== Saccharomyces cerevisiae TY1B-DR4 (Transposon Ty1-DR4 Gag-Pol polyprotein) ==

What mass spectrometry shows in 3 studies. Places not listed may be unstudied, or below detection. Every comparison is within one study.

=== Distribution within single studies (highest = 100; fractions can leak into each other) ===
* fractions of cultured cells: 30 kDa filter retentate 100, 50 kDa filter retentate 64

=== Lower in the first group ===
* ups1Δ vs wild type [Saccharomyces cerevisiae cells grown in synthetic complete glucose medium]: 1.7-fold (n=4)
* 2 h glycerol at 37°C vs glucose, wild type [Saccharomyces cerevisiae BY4741 cells]: 3.1-fold (n=4)